# Liver proteome of wild-type and Eef1d exon 5 knockout mice [1-282 of 5081]

Whole liver tissue was taken from wild-type mice and from mice lacking exon 5 of Eef1d, then powdered and lysed for proteome analysis. EEF1D belongs to the EEF1B complex, which reactivates the elongation factor EEF1A during translation. Its exon 5-containing short isoforms anchor the complex to the endoplasmic reticulum by binding KTN1 and RRBP1. Both genotypes are combined here to describe the composition of the tissue.

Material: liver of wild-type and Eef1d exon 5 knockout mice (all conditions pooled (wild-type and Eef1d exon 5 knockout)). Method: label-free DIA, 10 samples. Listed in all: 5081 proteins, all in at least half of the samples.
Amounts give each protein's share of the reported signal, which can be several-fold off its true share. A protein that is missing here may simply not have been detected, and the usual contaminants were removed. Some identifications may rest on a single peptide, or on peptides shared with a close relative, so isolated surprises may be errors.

Rank	Gene	Description	Abundance (%)
1	Fabp1	Fatty acid-binding protein, liver	7.4
2	Gpx1	Glutathione peroxidase 1	4.7
3	Cps1	Carbamoyl-phosphate synthase [ammonia], mitochondrial	3.3
4	Ca3	Carbonic anhydrase 3	2.1
5	Ass1	Argininosuccinate synthase	1.7
6	H4c1	Histone H4	1.2
7	Acaa2	3-ketoacyl-CoA thiolase, mitochondrial	0.85
8	Ugt2b17	UDP-glucuronosyltransferase 2B17	0.84
9	Mgst1	Microsomal glutathione S-transferase 1	0.84
10	Gstp1	Glutathione S-transferase P 1	0.83
11	Gstm1	Glutathione S-transferase Mu 1	0.83
12	Atp5f1a	ATP synthase F(1) complex subunit alpha, mitochondrial	0.8
13	Otc	Ornithine transcarbamylase, mitochondrial	0.8
14	Adh1	Alcohol dehydrogenase 1	0.76
15	Bhmt	Betaine--homocysteine S-methyltransferase 1	0.68
16	Ces3a	Carboxylesterase 3A	0.64
17	Uox	Uricase	0.61
18	Atp5f1b	ATP synthase F(1) complex catalytic subunit beta, mitochondrial	0.59
19	Aldob	Fructose-bisphosphate aldolase B	0.59
20	Scp2	Sterol carrier protein 2	0.54
21	Prdx1	Peroxiredoxin-1	0.51
22	Rgn	Regucalcin	0.5
23	Hmgcs2	Hydroxymethylglutaryl-CoA synthase, mitochondrial	0.5
24	Aldh1l1	Cytosolic 10-formyltetrahydrofolate dehydrogenase	0.49
25	Glud1	Glutamate dehydrogenase 1, mitochondrial	0.48
26	Hsd11b1	11-beta-hydroxysteroid dehydrogenase 1	0.48
27	Gapdh	Glyceraldehyde-3-phosphate dehydrogenase	0.43
28	Ppia	Peptidyl-prolyl cis-trans isomerase A	0.43
29	Ahcy	Adenosylhomocysteinase	0.43
30	Mdh1	Malate dehydrogenase, cytoplasmic	0.39
31	Cat	Catalase	0.38
32	Krt8	Keratin, type II cytoskeletal 8	0.38
33	Hspa8	Heat shock cognate 71 kDa protein	0.38
34	Mat1a	S-adenosylmethionine synthase isoform type-1	0.37
35	Sod1	Superoxide dismutase [Cu-Zn]	0.37
36	Akr1c6	Estradiol 17 beta-dehydrogenase 5	0.36
37	Hsp90ab1	Heat shock protein HSP 90-beta	0.36
38	P4hb	Protein disulfide-isomerase	0.36
39	Selenbp2	Selenium-binding protein 2	0.36
40	Alb	Albumin	0.35
41	Aldh2	Aldehyde dehydrogenase, mitochondrial	0.35
42	Arpc1a	Actin-related protein 2/3 complex subunit 1A	0.35
43	Rida	2-iminobutanoate/2-iminopropanoate deaminase	0.35
44	Prdx6	Peroxiredoxin-6	0.33
45	Ldha	L-lactate dehydrogenase A chain	0.33
46	Prdx4	Peroxiredoxin-4	0.32
47	Etfb	Electron transfer flavoprotein subunit beta	0.32
48	Ddt	D-dopachrome decarboxylase	0.3
49	Ephx2	Bifunctional epoxide hydrolase 2	0.29
50	Mdh2	Malate dehydrogenase, mitochondrial	0.29
51	Gsta3	Glutathione S-transferase A3	0.28
52	Acsl1	Long-chain-fatty-acid--CoA ligase 1	0.27
53	Slc25a5	ADP/ATP translocase 2	0.27
54	Idh1	Isocitrate dehydrogenase [NADP] cytoplasmic	0.27
55	Arg1	Arginase-1	0.26
56	Pgrmc1	Membrane-associated progesterone receptor component 1	0.26
57	Fah	Fumarylacetoacetase	0.25
58	Aldh1a1	Aldehyde dehydrogenase 1A1	0.25
59	Eef1a1	Elongation factor 1-alpha 1	0.24
60	Cyp2d10	Cytochrome P450 2D10	0.23
61	Dbi	Acyl-CoA-binding protein	0.23
62	Tst	Thiosulfate sulfurtransferase	0.23
63	Hspa9	Stress-70 protein, mitochondrial	0.23
64	Atp5mf	ATP synthase F(0) complex subunit f, mitochondrial	0.23
65	Glo1	Lactoylglutathione lyase	0.23
66	Txn	Thioredoxin	0.22
67	Ndufa4	Cytochrome c oxidase subunit NDUFA4	0.22
68	Ca2	Carbonic anhydrase 2	0.22
69	Gstz1	Maleylacetoacetate isomerase	0.22
70	Hpd	4-hydroxyphenylpyruvate dioxygenase	0.21
71	Got2	Aspartate aminotransferase, mitochondrial	0.21
72	Tkfc	Triokinase/FMN cyclase	0.21
73	Sardh	Sarcosine dehydrogenase, mitochondrial	0.21
74	Pah	Phenylalanine-4-hydroxylase	0.21
75	Asl	Argininosuccinate lyase	0.21
76	Sord	Sorbitol dehydrogenase	0.2
77	Rps25	Small ribosomal subunit protein eS25	0.2
78	Calr	Calreticulin	0.2
79	Etfa	Electron transfer flavoprotein subunit alpha, mitochondrial	0.2
80	Inmt	Indolethylamine N-methyltransferase	0.2
81	Ces1d	Carboxylesterase 1D	0.2
82	Rps3	Small ribosomal subunit protein uS3	0.2
83	Gnmt	Glycine N-methyltransferase	0.19
84	Hspe1	10 kDa heat shock protein, mitochondrial	0.19
85	Pdia3	Protein disulfide-isomerase A3	0.19
86	Fbp1	Fructose-1,6-bisphosphatase 1	0.19
87	Atp5po	ATP synthase peripheral stalk subunit OSCP, mitochondrial	0.18
88	Cyb5b	Cytochrome b5 type B	0.18
89	H1-4	Histone H1.4	0.18
90	Aldh4a1	Delta-1-pyrroline-5-carboxylate dehydrogenase, mitochondrial	0.18
91	Rdh7	Retinol dehydrogenase 7	0.18
92	Hspd1	60 kDa heat shock protein, mitochondrial	0.18
93	Abhd14b	Putative protein-lysine deacylase ABHD14B	0.18
94	Glyat	Glycine N-acyltransferase	0.17
95	Hadh	Hydroxyacyl-coenzyme A dehydrogenase, mitochondrial	0.17
96	Stbd1	Starch-binding domain-containing protein 1	0.17
97	Cox5b	Cytochrome c oxidase subunit 5B, mitochondrial	0.17
98	Rpl13	Large ribosomal subunit protein eL13	0.17
99	Pebp1	Phosphatidylethanolamine-binding protein 1	0.17
100	Ak2	Adenylate kinase 2, mitochondrial	0.17
101	Prdx5	Peroxiredoxin-5, mitochondrial	0.17
102	Gpd1	Glycerol-3-phosphate dehydrogenase [NAD(+)], cytoplasmic	0.16
103	Rplp2	Large ribosomal subunit protein P2	0.16
104	Hsp90b1	Endoplasmin	0.16
105	Eif4a1	Eukaryotic initiation factor 4A-I	0.16
106	Rpl7	Large ribosomal subunit protein uL30	0.16
107	Krt18	Keratin, type I cytoskeletal 18	0.15
108	Haao	3-hydroxyanthranilate 3,4-dioxygenase	0.15
109	Acads	Short-chain specific acyl-CoA dehydrogenase, mitochondrial	0.15
110	Acox1	Peroxisomal acyl-coenzyme A oxidase 1	0.15
111	Acsf2	Medium-chain acyl-CoA ligase ACSF2, mitochondrial	0.15
112	Hnrnpa2b1	Heterogeneous nuclear ribonucleoproteins A2/B1	0.14
113	Hspa5	Endoplasmic reticulum chaperone BiP	0.14
114	Nqo2	Ribosyldihydronicotinamide dehydrogenase [quinone]	0.14
115	Grhpr	Glyoxylate reductase/hydroxypyruvate reductase	0.14
116	Eno1	Alpha-enolase	0.14
117	Csad	Cysteine sulfinic acid decarboxylase	0.14
118	Aldh7a1	Alpha-aminoadipic semialdehyde dehydrogenase	0.14
119	Hadhb	Trifunctional enzyme subunit beta, mitochondrial	0.14
120	Akr1a1	Aldo-keto reductase family 1 member A1	0.14
121	Cth	Cystathionine gamma-lyase	0.14
122	Got1	Aspartate aminotransferase, cytoplasmic	0.14
123	Fmo5	Flavin-containing monooxygenase 5	0.14
124	Hgd	Homogentisate 1,2-dioxygenase	0.14
125	Bdh1	D-beta-hydroxybutyrate dehydrogenase, mitochondrial	0.13
126	Cyp2f2	Cytochrome P450 2F2	0.13
127	Rpl22	Large ribosomal subunit protein eL22	0.13
128	Eef2	Elongation factor 2	0.13
129	Acat1	Acetyl-CoA acetyltransferase, mitochondrial	0.13
130	Rps16	Small ribosomal subunit protein uS9	0.13
131	Sdhb	Succinate dehydrogenase [ubiquinone] iron-sulfur subunit, mitochondrial	0.13
132	Cyb5a	Cytochrome b5	0.13
133	Ppib	Peptidyl-prolyl cis-trans isomerase B	0.13
134	Rpl27a	Large ribosomal subunit protein uL15	0.13
135	Cyp2a12	Cytochrome P450 2A12	0.13
136	Echs1	Enoyl-CoA hydratase, mitochondrial	0.13
137	Rpl30	Large ribosomal subunit protein eL30	0.12
138	Hsd17b10	3-hydroxyacyl-CoA dehydrogenase type-2	0.12
139	Rpl14	Large ribosomal subunit protein eL14	0.12
140	Dmgdh	Dimethylglycine dehydrogenase, mitochondrial	0.12
141	Acadm	Medium-chain specific acyl-CoA dehydrogenase, mitochondrial	0.12
142	Cyp2d26	Cytochrome P450 2D26	0.12
143	Rpl11	Large ribosomal subunit protein uL5	0.12
144	Decr1	2,4-dienoyl-CoA reductase [(3E)-enoyl-CoA-producing], mitochondrial	0.12
145	Septin11	Septin-11	0.11
146	Dlst	Dihydrolipoyllysine-residue succinyltransferase component of 2-oxoglutarate dehydrogenase complex, mitochondrial	0.11
147	Rps14	Small ribosomal subunit protein uS11	0.11
148	Rps6	Small ribosomal subunit protein eS6	0.11
149	Rpl18	Large ribosomal subunit protein eL18	0.11
150	Aadac	Arylacetamide deacetylase	0.11
151	Pgm1	Phosphoglucomutase-1	0.11
152	Rps19	Small ribosomal subunit protein eS19	0.11
153	Atp5pd	ATP synthase peripheral stalk subunit d, mitochondrial	0.11
154	Uqcrc1	Cytochrome b-c1 complex subunit 1, mitochondrial	0.11
155	Uroc1	Urocanate hydratase	0.11
156	Pc	Pyruvate carboxylase, mitochondrial	0.11
157	Mup3	Major urinary protein 3	0.11
158	Rab15	Ras-related protein Rab-15	0.1
159	Qdpr	Dihydropteridine reductase	0.1
160	Hadha	Trifunctional enzyme subunit alpha, mitochondrial	0.1
161	Mtco2	Cytochrome c oxidase subunit 2	0.1
162	Cyb5r3	NADH-cytochrome b5 reductase 3	0.1
163	Rps18	Small ribosomal subunit protein uS13	0.1
164	Abat	4-aminobutyrate aminotransferase, mitochondrial	0.1
165	Cyp27a1	Sterol 26-hydroxylase, mitochondrial	0.1
166	Rpl7a	Large ribosomal subunit protein eL8	0.1
167	Cyp2d9	Cytochrome P450 2D9	0.1
168	Ak3	GTP:AMP phosphotransferase AK3, mitochondrial	0.099
169	Pgk1	Phosphoglycerate kinase 1	0.098
170	Pygl	Glycogen phosphorylase, liver form	0.098
171	Pck1	Phosphoenolpyruvate carboxykinase, cytosolic [GTP]	0.098
172	Prodh	Proline dehydrogenase 1, mitochondrial	0.097
173	Atp5pf	ATP synthase peripheral stalk subunit F6, mitochondrial	0.096
174	Acsm3	Acyl-coenzyme A synthetase ACSM3, mitochondrial	0.096
175	Cox4i1	Cytochrome c oxidase subunit 4 isoform 1, mitochondrial	0.096
176	Rps13	Small ribosomal subunit protein uS15	0.094
177	Nudt7	Peroxisomal coenzyme A diphosphatase NUDT7	0.094
178	Shmt2	Serine hydroxymethyltransferase, mitochondrial	0.092
179	Acsm1	Acyl-coenzyme A synthetase ACSM1, mitochondrial	0.091
180	Eci1	Enoyl-CoA delta isomerase 1, mitochondrial	0.091
181	Aldh6a1	Methylmalonate-semialdehyde/malonate-semialdehyde dehydrogenase [acylating], mitochondrial	0.09
182	Cyp2e1	Cytochrome P450 2E1	0.088
183	Hba	Hemoglobin subunit alpha	0.088
184	Glul	Glutamine synthetase	0.088
185	Oat	Ornithine aminotransferase, mitochondrial	0.088
186	Gpt	Alanine aminotransferase 1	0.088
187	Slc25a13	Electrogenic aspartate/glutamate antiporter SLC25A13, mitochondrial	0.087
188	Rack1	Small ribosomal subunit protein RACK1	0.085
189	Ppa1	Inorganic pyrophosphatase	0.085
190	Reep6	Receptor expression-enhancing protein 6	0.085
191	Abcd3	ATP-binding cassette sub-family D member 3	0.085
192	Rpl6	Large ribosomal subunit protein eL6	0.084
193	Psme1	Proteasome activator complex subunit 1	0.084
194	Selenbp1	Methanethiol oxidase	0.084
195	Hnrnpa3	Heterogeneous nuclear ribonucleoprotein A3	0.083
196	Fh	Fumarate hydratase, mitochondrial	0.083
197	Mif	Macrophage migration inhibitory factor	0.083
198	Etfdh	Electron transfer flavoprotein-ubiquinone oxidoreductase, mitochondrial	0.083
199	Suclg1	Succinate--CoA ligase [ADP/GDP-forming] subunit alpha, mitochondrial	0.083
200	Suclg2	Succinate--CoA ligase [GDP-forming] subunit beta, mitochondrial	0.082
201	Ugt1a1	UDP-glucuronosyltransferase 1A1	0.082
202	Acadl	Long-chain specific acyl-CoA dehydrogenase, mitochondrial	0.081
203	Rpl4	Large ribosomal subunit protein uL4	0.081
204	Rpl12	Large ribosomal subunit protein uL11	0.081
205	Por	NADPH--cytochrome P450 reductase	0.081
206	Hsd17b4	Peroxisomal multifunctional enzyme type 2	0.081
207	Aox3	Aldehyde oxidase 3	0.08
208	Ndufa13	NADH dehydrogenase [ubiquinone] 1 alpha subcomplex subunit 13	0.08
209	Aldh8a1	2-aminomuconic semialdehyde dehydrogenase	0.08
210	Rps10	Small ribosomal subunit protein eS10	0.079
211	Pecr	Peroxisomal trans-2-enoyl-CoA reductase	0.079
212	Surf4	Surfeit locus protein 4	0.079
213	Phb		0.079
214	C1qbp	Complement component 1 Q subcomponent-binding protein, mitochondrial	0.078
215	Phb2	Prohibitin-2	0.078
216	Tuba4a	Tubulin alpha-4A chain	0.078
217	Slc27a2	Long-chain fatty acid transport protein 2	0.077
218	Sdha	Succinate dehydrogenase [ubiquinone] flavoprotein subunit, mitochondrial	0.076
219	Vdac1	Non-selective voltage-gated ion channel VDAC1	0.076
220	Bckdha	2-oxoisovalerate dehydrogenase subunit alpha, mitochondrial	0.076
221	Acat2	Acetyl-CoA acetyltransferase, cytosolic	0.076
222	Comt	Catechol O-methyltransferase	0.075
223	Rpl35	Large ribosomal subunit protein uL29	0.075
224	Fasn	Fatty acid synthase	0.075
225	Ttc36	Tetratricopeptide repeat protein 36	0.075
226	Lap3	Cytosol aminopeptidase	0.074
227	Tars1	Threonine--tRNA ligase 1, cytoplasmic	0.074
228	Atp5mj	ATP synthase F(0) complex subunit j, mitochondrial	0.074
229	Rpl13a	Large ribosomal subunit protein uL13	0.073
230	Ndufs3	NADH dehydrogenase [ubiquinone] iron-sulfur protein 3, mitochondrial	0.073
231	Hsp90aa1	Heat shock protein HSP 90-alpha	0.073
232	Rplp0	Large ribosomal subunit protein uL10	0.073
233	Myh9	Myosin-9	0.073
234	Ces3b	Carboxylesterase 3B	0.073
235	Rpl27	Large ribosomal subunit protein eL27	0.072
236	Rpl24	Large ribosomal subunit protein eL24	0.072
237	Ywhae	14-3-3 protein epsilon	0.072
238	Ftl1	Ferritin light chain 1	0.071
239	Rps2	Small ribosomal subunit protein uS5	0.071
240	Atp5f1c	ATP synthase F(1) complex subunit gamma, mitochondrial	0.071
241	Rps15a	Small ribosomal subunit protein uS8	0.071
242	Rpl34	Large ribosomal subunit protein eL34	0.071
243	Serpina3k	Serine protease inhibitor A3K	0.071
244	Galm	Galactose mutarotase	0.07
245	Cyp2c29	Cytochrome P450 2C29	0.07
246	Adk	Adenosine kinase	0.07
247	Pnp	Purine nucleoside phosphorylase	0.07
248	Bola2	BolA-like protein 2	0.068
249	Rpl5	Large ribosomal subunit protein uL18	0.068
250	Slc25a3	Solute carrier family 25 member 3	0.068
251	Pcca	Propionyl-CoA carboxylase alpha chain, mitochondrial	0.067
252	Vcp	Transitional endoplasmic reticulum ATPase	0.067
253	Kmo	Kynurenine 3-monooxygenase	0.067
254	Ddost	Dolichyl-diphosphooligosaccharide--protein glycosyltransferase 48 kDa subunit	0.067
255	Uqcrfs1	Cytochrome b-c1 complex subunit Rieske, mitochondrial	0.066
256	Tpi1	Triosephosphate isomerase	0.066
257	Sec14l2	SEC14-like protein 2	0.064
258	Pcbp1	Poly(rC)-binding protein 1	0.063
259	Ddah1	N(G),N(G)-dimethylarginine dimethylaminohydrolase 1	0.063
260	Mup20	Major urinary protein 20	0.063
261	Adh5	Alcohol dehydrogenase class-3	0.063
262	Cmpk1	UMP-CMP kinase	0.063
263	Rpl23	Large ribosomal subunit protein uL14	0.062
264	Kynu	Kynureninase	0.062
265	Ndrg2	Protein NDRG2	0.062
266	Rps17	Small ribosomal subunit protein eS17	0.062
267	Prdx3	Thioredoxin-dependent peroxide reductase, mitochondrial	0.062
268	Kyat3	Kynurenine--oxoglutarate transaminase 3	0.061
269	Rpl28	Large ribosomal subunit protein eL28	0.061
270	Ftcd	Formimidoyltransferase-cyclodeaminase	0.061
271	Pbld2	Phenazine biosynthesis-like domain-containing protein 2	0.061
272	Anxa5	Annexin A5	0.061
273	Acox2	Peroxisomal acyl-coenzyme A oxidase 2	0.06
274	Snd1	Staphylococcal nuclease domain-containing protein 1	0.06
275	Ndufs7	NADH dehydrogenase [ubiquinone] iron-sulfur protein 7, mitochondrial	0.06
276	Rrbp1	Ribosome-binding protein 1	0.06
277	Lactb2	Endoribonuclease LACTB2	0.06
278	Ephx1	Epoxide hydrolase 1	0.06
279	Anxa6	Annexin A6	0.06
280	Aco1	Cytoplasmic aconitate hydratase	0.06
281	Lman1	Protein ERGIC-53	0.06
282	Gcdh	Glutaryl-CoA dehydrogenase, mitochondrial	0.059

Liver fatty acid-binding protein leads the list, followed by urea cycle enzymes (carbamoyl-phosphate synthase, argininosuccinate synthase, ornithine transcarbamylase). Enzymes of methionine and one-carbon metabolism (BHMT, MAT1A, adenosylhomocysteinase) and several glutathione S-transferases are also abundant, typical of hepatocytes. Albumin, which hepatocytes synthesize and secrete, is also detected.